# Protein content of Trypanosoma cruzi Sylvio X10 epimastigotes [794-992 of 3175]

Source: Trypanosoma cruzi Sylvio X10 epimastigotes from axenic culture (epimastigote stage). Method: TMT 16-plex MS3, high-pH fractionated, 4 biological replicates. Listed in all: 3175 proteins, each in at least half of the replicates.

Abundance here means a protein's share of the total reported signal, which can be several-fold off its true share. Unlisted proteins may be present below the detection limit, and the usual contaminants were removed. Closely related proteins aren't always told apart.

rank,gene,accession,protein_name,abundance (ppm)
794,C3747_41g1242c,A0A2V2WYR7,Prefoldin subunit,300
795,C4B63_76g30,A0A2V2UYM4,Putative prefoldin,300
796,TCDM_07303,V5BJB7,SET domain-containing protein,300
797,C3747_2g481,A0A2V2XL98,Uncharacterized protein,300
798,C3747_108g91,A0A2V2WFB2,Putative heat shock protein 70,290
799,TCDM_07178,V5BF44,Heterogeneous nuclear ribonucleoprotein H/F,290
800,TCDM_14453,V5DCW6,Ribose 5-phosphate isomerase,290
801,C4B63_21g251,A0A2V2VGZ0,Uncharacterized protein,290
802,TCDM_02885,V5BUT4,Phosphoribosylpyrophosphate synthetase,290
803,TCDM_09445,V5D5S2,protein-serine/threonine phosphatase,290
804,TCDM_02958,V5B4S9,Membrane associated protein,290
805,C4B63_30g130,A0A2V2VH99,Mitochondrial RNA binding complex 1 subunit,290
806,Tc00.1047053507583.20,Q4CX97,"Nucleolar protein, putative",290
807,MOQ_004191,K2MXY3,"Proteasome regulatory non-ATPase subunit 3, putative",290
808,MOQ_009306,K2LW95,"NADP-dependent alcohol hydrogenase, putative",290
809,Tc00.1047053510769.90,Q4DST7,"60S ribosomal protein L32, putative",290
810,C3747_125g7,A0A2V2WGA7,Putative flagellar protofilament ribbon protein,290
811,C4B63_233g19,A0A2V2UK10,Ribosomal protein L15,290
812,C3747_313g15,A0A2V2VAW2,Putative thiolase protein-like protein,290
813,TCDM_02746,V5BUY7,Flagellum attachment zone protein 8,290
814,C3747_83g99,A0A2V2WKH2,Putative heat shock protein DNAJ,290
815,C4B63_112g36,A0A2V2VB23,Glycerol-3-phosphate dehydrogenase,290
816,TCDM_07278,V5BJF4,Dihydrolipoamide acetyltransferase component of pyruvate dehydrogenase complex,290
817,TCDM_03311,V5BTU8,MIF4G domain-containing protein,290
818,TCDM_07480,V5AUE3,Uncharacterized protein,290
819,TCDM_01832,V5BXQ7,Deoxyuridine triphosphatase,290
820,TCDM_02558,V5BLI8,Cytoskeleton associated protein,290
821,C3747_11g389,A0A2V2XGI3,Putative mitochondrial carrier protein,290
822,Tc00.1047053506327.50,Q4DBG6,Uncharacterized protein,290
823,TCDM_08160,V5ASU9,Poly(A)-specific ribonuclease PARN,290
824,Tc00.1047053506895.10,Q4D271,Band 7 domain-containing protein,290
825,C3747_146g100,A0A2V2W7T5,cytochrome-b5 reductase,290
826,Tc00.1047053508689.20,Q4CUG4,RRM domain-containing protein,280
827,TCDM_06198,V5DD63,Uncharacterized protein,280
828,C3747_2g113,A0A2V2XLQ1,Uncharacterized protein,280
829,TCDM_09452,V5D5S5,Glucosidase II subunit alpha,280
830,C4B63_43g125,A0A2V2V5E4,Putative centromere/microtubule binding protein cbf5,280
831,C3747_6g225,A0A2V2XKB8,Uncharacterized protein,280
832,C4B63_43g1065c,A0A2V2V4W8,U6 snRNA-associated Sm-like protein LSm7p,280
833,TCDM_07304,V5BA93,Uracil phosphoribosyltransferase,280
834,TCDM_14074,V5BDP3,Ubiquitin-conjugating enzyme e2,280
835,Tc00.1047053511277.240,Q4E5H0,V-type proton ATPase subunit C,280
836,C3747_7g278,A0A2V2XHP1,Cytosolic Fe-S cluster assembly factor NUBP1 homolog,280
837,Tc00.1047053503703.40,Q4D867,Uncharacterized protein,280
838,C4B63_10g436,A0A2V2VRG5,Band 7 domain-containing protein,280
839,C4B63_13g121,A0A2V2VP65,Mitochondrial RNA binding complex 1 subunit,280
840,TCDM_12876,V5AK68,Kinesin,280
841,C4B63_19g30,A0A2V2VIF1,cysteine desulfurase,280
842,C4B63_31g46,A0A2V2VAM6,Structural maintenance of chromosomes protein,280
843,Tc00.1047053508461.500,Q4E4Q8,Large ribosomal subunit protein uL15,280
844,C4B63_116g22,A0A2V2UQS6,C3H1-type domain-containing protein,280
845,C4B63_13g167,A0A2V2VSE6,Putative stress-inducible protein STI1-like,280
846,C4B63_336g16,A0A2V2UHB4,Putative amino acid transporter,280
847,C4B63_7g345,A0A2V2VY04,Transmembrane 9 superfamily member,280
848,Tc00.1047053508507.50,Q4CZP5,Stress-response A/B barrel domain-containing protein,280
849,Tc00.1047053511385.100,Q4DKG7,Uncharacterized protein,280
850,Tc00.1047053509153.120,Q4DLR8,"Medium-chain specific acyl-CoA dehydrogenase, mitochondrial",280
851,C4B63_72g84,A0A2V2UWJ3,Uncharacterized protein,280
852,Tc00.1047053510339.74,Q4DA69,"Mitochondrial carrier protein, putative",280
853,C3747_1g681,A0A2V2XN29,Putative pre-rRNA-processing protein PNO1,280
854,C3747_161g23,A0A2V2W617,Rhodanese domain-containing protein,280
855,C3747_234g48,A0A2V2WVR0,Nucleoside diphosphate kinase,280
856,C4B63_28g101,A0A2V2VFS6,Signal recognition particle 54 kDa protein,280
857,ECC02_003643,A0A7J6Y9D1,UBA domain-containing protein,280
858,C4B63_14g37,A0A2V2VN03,RanBD1 domain-containing protein,280
859,Tc00.1047053511047.40,Q4D0C0,NADH-cytochrome b5 reductase,280
860,C4B63_9g272,A0A2V2VSZ9,Putative NUP-1 protein,280
861,C4B63_4g383,A0A2V2VYR7,Diphosphomevalonate decarboxylase,280
862,TCDM_08680,V5BBN8,Trichohyalin-plectin-homology domain-containing protein,280
863,C4B63_17g98,A0A2V2VKM0,HECT-type E3 ubiquitin transferase,280
864,TCDM_13966,V5DM12,Ribosomal protein S19,280
865,TCDM_03132,V5DL88,MIF4G domain-containing protein,270
866,C4B63_6g532,A0A2V2VVZ1,Saccharopine dehydrogenase NADP binding domain-containing protein,270
867,TCDM_05104,V5AZB4,UDP-GlcNAc:polypeptide N-acetylglucosaminyltransferase,270
868,tcact1,Q8WTN6,aspartate carbamoyltransferase,270
869,C4B63_23g40,A0A2V2VEZ3,Putative mitochondrial protein 99,270
870,C4B63_116g18,A0A2V2URC8,Glutamate--cysteine ligase,270
871,TCDM_06747,V5BBE5,Uncharacterized protein,270
872,TCDM_00560,V5DTM6,Methionine aminopeptidase,270
873,Tc00.1047053511289.59,Q4DD14,HTH cro/C1-type domain-containing protein,270
874,C4B63_24g176,A0A2V2VEZ1,End-binding protein 1,270
875,C4B63_47g73,A0A2V2V2Y4,Putative importin beta-1 subunit,270
876,C4B63_133g41,A0A2V2US99,Putative dynein heavy chain,270
877,Tc00.1047053511015.20,Q4CMS5,"Ribosomal protein S29, putative",270
878,Tc00.1047053504867.40,Q4DEI2,"Acetyltransferase, putative",270
879,ECC02_004702,A0A7J6Y7V0,Ribosomal protein S6 NPH2/RS6-like protein,270
880,C4B63_22g77,A0A2V2VJ49,Uncharacterized protein,270
881,C4B63_22g183,A0A2V2VIN4,Uncharacterized protein,270
882,TCDM_04149,V5BHK4,Protein dpy-30,270
883,TCDM_00673,V5C1A8,Uncharacterized protein,270
884,C4B63_11g50,A0A2V2VQP9,General negative regulator of transcription subunit 5,270
885,C4B63_2g396,A0A2V2W272,Uncharacterized protein,270
886,Tc00.1047053508153.400,Q4E650,non-specific serine/threonine protein kinase,270
887,TCDM_08498,V5BC49,Ubiquitin-like domain-containing protein,270
888,C3747_25g16,A0A2V2X5A2,"Alpha-1,3/1,6-mannosyltransferase ALG2",270
889,TCDM_07451,V5BIY9,Uncharacterized protein,270
890,MOQ_009016,K2LX98,Guide RNA binding protein,270
891,C3747_33g1455c,A0A2V2X1R6,Uncharacterized protein,270
892,C4B63_4g99,A0A2V2VYJ0,Uncharacterized protein,270
893,ECC02_007536,A0A7J6XYA0,Uncharacterized protein,270
894,C4B63_147g59,A0A2V2UR81,Trafficking protein particle complex subunit,270
895,C4B63_81g92,A0A2V2UYV6,Phosphomannomutase,270
896,C4B63_40g126,A0A2V2V6S8,VHS domain-containing protein,270
897,C4B63_15g19,A0A2V2VMR6,Putative NADH-dependent fumarate reductase,270
898,TCDM_02504,V5BRI7,WW domain-containing protein,270
899,TCDM_08151,V5ASY8,Uncharacterized protein,270
900,TCDM_01274,V5BPU6,Nicalin,270
901,TCDM_00051,V5BT82,"Ubiquinone biosynthesis O-methyltransferase, mitochondrial",270
902,TCDM_01139,V5BV18,Dynein heavy chain,270
903,C4B63_83g85,A0A2V2UYK5,Phospholipase B-like,270
904,TCDM_00967,V5BQS4,Cytochrome c oxidase assembly factor,260
905,C4B63_42g217,A0A2V2V5V6,PPM-type phosphatase domain-containing protein,260
906,C3747_4g92,A0A2V2XK91,Prefoldin subunit 3,260
907,Tc00.1047053506977.90,Q4DBY0,"Proteasome regulatory non-ATPase subunit 5, putative",260
908,TCDM_05797,V5BMH6,Dynein axonemal assembly factor 4,260
909,TCDM_04247,V5BHE6,Peroxisomal membrane protein PEX14,260
910,C4B63_330g12,A0A2V2UHC5,Eukaryotic translation initiation factor 4E-4,260
911,TCDM_03446,V5BT61,CCR4-NOT transcription complex subunit 10,260
912,C3747_228g36,A0A2V2VQB7,Putative P-type H+-ATPase,260
913,C4B63_28g54,A0A2V2VBT8,"Dynein intermediate chain 1, axonemal",260
914,Tc00.1047053507681.150,Q4DW38,40S ribosomal protein S24,260
915,TCDM_04587,V5BQC9,DNA repair protein RAD50,260
916,C4B63_212g19,A0A2V2UKN4,Putative 40S ribosomal protein S21,260
917,C4B63_31g85,A0A2V2VGK1,Superoxide dismutase,260
918,C4B63_14g167,A0A2V2VNB3,C2 domain-containing protein,260
919,Q9NB56,Q9NB56,Cruzipain,260
920,TCDM_07302,V5BEV9,Mitochondrial ATP-dependent zinc metallopeptidase,260
921,C3747_257g6,A0A2V2VL62,Poly(A) polymerase,260
922,Tc00.1047053509733.100,Q4DWC3,"Translation elongation factor 1-beta, putative",260
923,TCDM_02281,V5BS47,Short-chain dehydrogenase,260
924,C4B63_19g140,A0A2V2VIX8,Putative elongation factor 2,260
925,C4B63_184g39,A0A2V2UPJ5,Putative heat shock protein DNAJ,260
926,MOQ_003806,K2N325,Ubiquinol-cytochrome c reductase subunit 7,260
927,C3747_109g159,A0A2V2WJG8,PUM-HD domain-containing protein,260
928,TCDM_09201,V5D6I4,FHA domain-containing protein,260
929,TCDM_01484,V5B924,Importin subunit alpha,260
930,TCDM_04545,V5B0R0,Mitochondrial import receptor subunit,260
931,TCDM_08893,V5BFW1,Aminoglycoside phosphotransferase domain-containing protein,260
932,C4B63_189g12,A0A2V2UKY0,Nucleoporin,260
933,C3747_192g40,A0A2V2W168,Serine/threonine-protein phosphatase,260
934,MOQ_000339,K2NWK1,Malic enzyme,260
935,C3747_140g34,A0A2V2W8S7,Uncharacterized protein,260
936,TCDM_14147,V5AVE3,SKP1 component dimerisation domain-containing protein,260
937,Tc00.1047053506213.80,Q4DC23,"60S ribosomal protein L17, putative",260
938,C4B63_2g311,A0A2V2W4P0,Uncharacterized protein,260
939,TCDM_06071,V5BCN8,3-ketoacyl-CoA reductase,260
940,Tc00.1047053511293.50,Q4DDL0,"Kinesin, putative",260
941,TCDM_10216,V5D3X9,EF-hand domain-containing family member C2,260
942,Q6Y633,Q6Y633,Obg-like ATPase 1,260
943,C4B63_42g78,A0A2V2V7X3,Succinate dehydrogenase subunit,250
944,C3747_69g153,A0A2V2WQA6,Nucleolar pre-ribosomal-associated protein 1 C-terminal domain-containing protein,250
945,TCDM_00457,V5DTF6,Uncharacterized protein,250
946,C4B63_119g39,A0A2V2UW94,Putative retrotransposon hot spot (RHS) protein,250
947,TCDM_05346,V5AZ27,PCI domain-containing protein,250
948,C4B63_193g13,A0A2V2UKU3,Nodulin-like domain-containing protein,250
949,TCDM_08356,V5BH01,C2 NT-type domain-containing protein,250
950,C4B63_51g174,A0A2V2V1V4,Flagellar radial spoke protein 4/6,250
951,TCDM_01548,V5BTR1,Aminopeptidase,250
952,KYNU,A0A2V2UNV9,Kynureninase,250
953,cha,Q966X9,Chagasin,250
954,C3747_18g145,A0A2V2X9N8,"Putative enoyl-CoA hydratase, mitochondrial",250
955,TCDM_08678,V5D7N3,Uncharacterized protein,250
956,TCDM_02831,V5BV57,glucose-6-phosphate 1-epimerase,250
957,Tc00.1047053506945.30,Q4DX95,"CAS/CSE/importin domain protein, putative",250
958,TCDM_08806,V5BBH0,Uncharacterized protein,250
959,C4B63_49g162,A0A2V2V4S0,Putative 60S ribosomal protein L14,250
960,C4B63_6g572,A0A2V2VZA6,Putative 5'-3' exoribonuclease A,250
961,TCDM_04340,V5BGV3,Uncharacterized protein,250
962,C4B63_44g193,A0A2V2V3Y7,Putative mitochondrial RNA binding complex 1 subunit,250
963,MOQ_008779,K2MJZ2,"Glutamamyl carboxypeptidase, putative,metallo-peptidase, clan MH, family M18, putative",250
964,Tc00.1047053510287.10,Q4CU79,Dynein light chain,250
965,C4B63_2g223,A0A2V2W4Y9,Uncharacterized protein,250
966,C4B63_42g196,A0A2V2V5H8,Uncharacterized protein,250
967,Tc00.1047053508661.20,Q4CX04,Ubiquitin-ribosomal protein eL40 fusion protein,250
968,TCDM_09536,V5B9Q6,Basal body component,240
969,C4B63_105g68,A0A2V2URI2,Putative retrotransposon hot spot (RHS) protein,240
970,TCDM_14195,V5BXI2,Heat shock protein 20,240
971,Tc00.1047053510817.60,Q4CYG8,Lysine decarboxylase-like protein,240
972,ECC02_004772,A0A7J6Y6D5,NUP-1 protein,240
973,C4B63_2g211,A0A2V2W1Q6,Flagellum attachment zone protein 4,240
974,C3747_35g244,A0A2V2X0V5,CSD domain-containing protein,240
975,ECC02_009756,A0A7J6XSB9,Long-chain-fatty-acid-CoA ligase protein,240
976,G0Z1N6,G0Z1N6,Nucleoplasmin-like domain-containing protein,240
977,C4B63_16g105,A0A2V2VPZ0,Coronin,240
978,C3747_1g429,A0A2V2XQW3,HIT-type domain-containing protein,240
979,Tc00.1047053509429.110,Q4E0L9,Proteasome subunit beta,240
980,ECC02_005982,A0A7J6Y3B3,Uncharacterized protein,240
981,Tc00.1047053509999.90,Q4DKK5,"Carnitine/choline acetyltransferase, putative",240
982,ECC02_012234,A0A7J6XKQ7,Retrotransposon hot spot (RHS) protein,240
983,TCDM_06598,V5DCD0,Retrotransposon hot spot (RHS) protein,240
984,C3747_4g773,A0A2V2XL94,adenine phosphoribosyltransferase,240
985,TCDM_04619,V5BKK3,BAR domain-containing protein,240
986,TCDM_01418,V5BU25,Intraflagellar transport complex B protein 46 C terminal-domain-containing protein,240
987,C4B63_69g26,A0A2V2UWS6,mannosyl-glycoprotein endo-beta-N-acetylglucosaminidase,240
988,TCDM_04169,V5BLU1,Prokaryotic-type class I peptide chain release factors domain-containing protein,240
989,Tc00.1047053509429.59,Q4E0M4,Mucin-associated surface protein (MASP),240
990,C4B63_144g28,A0A2V2UU50,BSD domain-containing protein,240
991,C4B63_17g128,A0A2V2VLH2,Putative cleavage and polyadenylation specificity factor-like protein,240
992,Tc00.1047053510647.30,Q4CTS7,tryptophan--tRNA ligase,240